== Serine/threonine-protein kinase D3 (Prkd3), Mus musculus ==

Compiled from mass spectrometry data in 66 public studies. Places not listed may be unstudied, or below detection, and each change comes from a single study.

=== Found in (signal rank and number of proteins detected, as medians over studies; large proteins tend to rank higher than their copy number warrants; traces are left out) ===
- immortalized macrophages	#200 of 4900 (1 study)
- kidney glomerulus	#1800 of 8800 (1 study)
- neocortex	#2200 of 5100 (1 study)
- MutuDC cells	#2700 of 6400 (1 study)
- C2C12 cells	#3200 of 6100 (2 studies, 1800 to 4500)
- brain endothelial cells	#3500 of 7200 (1 study)
- naive CD4+ T cells	#2800 of 4500 (1 study)
- Th17 cells	#3300 of 6000 (1 study)
- somites	#3700 of 7500 (1 study)
- pancreatic cancer cells	#3700 of 7100 (1 study)
- anterior presomitic mesoderm	#3900 of 7500 (1 study)
- embryonic fibroblasts	#4000 of 7300 (4 studies, 3200 to 5400)
- posterior presomitic mesoderm	#4100 of 7400 (1 study)
- liver	#4000 of 7100 (12 studies, middle half 3600 to 4300)
- IMG microglial cells	#4200 of 7700 (2 studies, 3300 to 5200)
- bEnd.3 cells	#3500 of 5300 (2 studies, 3400 to 3700)
- embryo head	#4200 of 7400 (1 study)
- lung	#4400 of 7400 (6 studies, 3100 to 5000)
- glomeruli	#5000 of 9700 (1 study)
- bone marrow-derived macrophages	#4300 of 7200 (2 studies, 3200 to 5400)
- spinal cord macrophages	#4700 of 8400 (1 study)
- CD8+ T cells	#4400 of 7100 (2 studies, 4300 to 4500)
- ovary	#4800 of 7900 (1 study)
- embryonic stem cells	#4700 of 7200 (1 study)
- peritoneal macrophages	#4700 of 6800 (1 study)
- spleen	#5400 of 8800 (2 studies, 4900 to 5900)
- thymus	#5100 of 7900 (2 studies, 5100 to 5200)
- ML-1 cells	#4900 of 7000 (1 study)
- blood progenitor cells	#5400 of 8300 (1 study)
- thoracic aorta	#5400 of 7900 (1 study)
- testis	#5800 of 8900 (2 studies, 4300 to 7300)
- hepatoma cells	#6000 of 8600 (1 study)

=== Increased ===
- B cells purified from lymph nodes of adult C57BL/6 mice; anti-IgM + IL-4 (40 h) vs naive: 1.8-fold (n=3)
- brain of C57BL/6J mice; 4 weeks vs 1 week of age: 2.4-fold (n=9)
- mouse C2C12 myoblast cells; Psme3 siRNA vs control luciferase siRNA: 1.5-fold (n=2)
- kidney of C57BL/6J mice; 4 weeks vs 1 week of age: 4.9-fold (n=10)
- liver of male C57BL/6 mice; NPLC0393 vs no NPLC0393, both with CCl4: 1.3-fold (n=3)
- allograft tumors of mouse melanoma cells grown in C57BL/6 mice; Ndufs4 knockout vs non-targeting control: 1.5-fold (n=4)
- sorted male germ cells from mouse testis; zygotene vs leptotene spermatocytes: 1.7-fold (n=3)

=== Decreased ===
- splenic CD23+ B cells from mice, purified and stimulated in vitro; TLR9 ligand added vs none, in wild-type B cells stimulated with anti-IgM and anti-CD40: 1.5-fold (n=4)
- splenic CD23+ B cells from mice, purified and stimulated in vitro; TLR9 ligand added vs none, in Rock1 knockout B cells stimulated with anti-IgM and anti-CD40: 1.6-fold (n=4)
- B cells purified from lymph nodes of adult C57BL/6 mice; anti-CD40 (40 h) vs naive: 1.7-fold (n=3)
- primary hepatocytes isolated from mouse liver, cultured; Lrrc58 siRNA B vs scramble siRNA: 1.6-fold (n=5)
- liver of mice; liver-specific Lonp1 knockout vs wild type: 2.2-fold (n=3)
- sorted male germ cells from mouse testis; early pachytene vs zygotene spermatocytes: 2-fold (n=3)

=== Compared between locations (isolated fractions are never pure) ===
- extracellular vesicles from mouse 4T1 breast cancer cells; MoVes vs large EVs: 1.8-fold lower (n=3)
- mouse neural stem cells; nucleus vs cytosol: 1.6-fold lower (n=4)

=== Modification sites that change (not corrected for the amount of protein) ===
- S213 and/or S216 phosphorylation (Q8K1Y2): mouse 3T3-L1 adipocytes differentiated in culture; dexamethasone vs untreated, both insulin-stimulated: 2.4-fold higher (n=4)
- S213 and/or S216 phosphorylation (Q8K1Y2): mouse 3T3-L1 adipocytes differentiated in culture; dexamethasone vs untreated, both unstimulated: 3.8-fold higher (n=4)
- S213 and/or S216 phosphorylation (Q8K1Y2): liver of adult male fasted mice with inducible hepatocyte-specific Lkb1 deletion or Cre-negative Lkb1 flox littermate controls; hepatocyte Lkb1 knockout vs wild type, fasted: 16-fold lower (n=4)
- S252 phosphorylation (Q8K1Y2): ULK1/ULK2 double knockout mouse embryonic fibroblasts; HBSS starvation (1 h) vs fed DMEM, in ULK1-re-expressing cells: 3.2-fold lower (n=5)
- S27 phosphorylation (Q8K1Y2): mouse 3T3-L1 adipocytes differentiated in culture; LY2090314 (100 nM, 20 min) vs DMSO: quantified only in DMSO control (n=4)
- S364 phosphorylation (Q8K1Y2): hippocampus of adult male C57BL/6N mice; pilocarpine-induced status epilepticus vs mock treatment, both 24 h after, diazepam given to both: 1.3-fold higher (n=4)
- S364 phosphorylation (Q8K1Y2): quiescent primary lung fibroblasts from mice, grown to confluence in culture; 32 °C vs 37 °C, both in 350 mOsm/l medium: 1.3-fold higher (n=2)
- S391 phosphorylation (Q8K1Y2): mouse 3T3-L1 adipocytes differentiated in culture; dexamethasone vs untreated, both unstimulated: 1.6-fold lower (n=4)
- S41 phosphorylation (Q8K1Y2): mouse 3T3-L1 adipocytes differentiated in culture; dexamethasone vs untreated, both insulin-stimulated: 2.9-fold lower (n=4)
- S734 phosphorylation (Q8K1Y2): mouse 3T3-L1 adipocytes differentiated in culture; dexamethasone vs untreated, both insulin-stimulated: 2.8-fold higher (n=4)
- S734 phosphorylation (Q8K1Y2): mouse embryonic fibroblast lysate immobilized on beads, on-bead in vitro kinase assay; wild-type ULK1 vs kinase-dead ULK1: 22-fold higher (n=3)